## Drosophila melanogaster Dmel\CG8607 (Uncharacterized protein)

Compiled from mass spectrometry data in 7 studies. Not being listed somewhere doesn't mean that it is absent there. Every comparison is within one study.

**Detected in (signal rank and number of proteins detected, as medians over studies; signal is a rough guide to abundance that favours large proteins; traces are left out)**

- embryo | #1100 of 1600 (1 study)
- head | #3200 of 5800 (2 studies, 3100 to 3300)
- prepupa | #4000 of 6900 (1 study)

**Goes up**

- fat body of third instar Drosophila melanogaster larvae; POLγ exonuclease-deficient mtDNA mutator vs tamas wild-type control: 1.6x (n=4)
- dissected guts of adult male Drosophila melanogaster; P. entomophila infection (6 h) vs uninfected: 1.5x (n=5)
- dissected guts of adult male Drosophila melanogaster; P. entomophila infection (16 h) vs uninfected: 1.7x (n=5)
- dissected guts of adult female Drosophila melanogaster; P. entomophila infection (16 h) vs uninfected: 1.9x (n=5)

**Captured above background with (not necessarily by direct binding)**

- anti-GFP pull-downs from ovaries of transgenic Drosophila melanogaster flies; Staufen-GFP pull-down vs GFP alone: quantified only in Staufen (n=3)